Metabolites identified in pooled serum from male C57BL/6J mice on low-fat, high-fat and diet-reversal regimens

Male C57BL/6J mice were fed a low-fat or a high-fat diet for nine weeks, and half of the high-fat group was then switched back to low-fat food to model weight loss. Serum from cardiac blood was extracted with chloroform/methanol, and the water-soluble phase was analysed by reversed-phase LC-MS/MS in positive mode. This quality-control sample pools serum from all three diet groups, so it shows which small molecules can be detected in mouse serum overall rather than differences between diets.

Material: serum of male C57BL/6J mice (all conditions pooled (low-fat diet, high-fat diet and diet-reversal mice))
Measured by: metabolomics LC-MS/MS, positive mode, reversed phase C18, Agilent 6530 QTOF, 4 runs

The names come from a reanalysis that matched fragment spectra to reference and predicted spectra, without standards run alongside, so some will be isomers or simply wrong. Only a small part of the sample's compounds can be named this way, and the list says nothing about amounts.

Adenosine; found in 4 of 4 runs
CAR 2:0; found in 4 of 4 runs
Choline; found in 4 of 4 runs
Methionine; found in 4 of 4 runs
Phenylalanine; found in 4 of 4 runs
Tyrosine; found in 4 of 4 runs
Kynurenine; found in 3 of 4 runs
Tryptophan; found in 2 of 4 runs

The identified compounds are mostly amino acids and related small metabolites, including the aromatic amino acids phenylalanine, tyrosine and tryptophan. Kynurenine, the first stable product of tryptophan breakdown, was also identified. Acetylcarnitine, a short-chain carnitine ester that shuttles acetyl groups out of mitochondria, and choline, used in one-carbon and phospholipid metabolism, were identified as well. The four runs are repeated injections of a single pooled sample, not separate animals.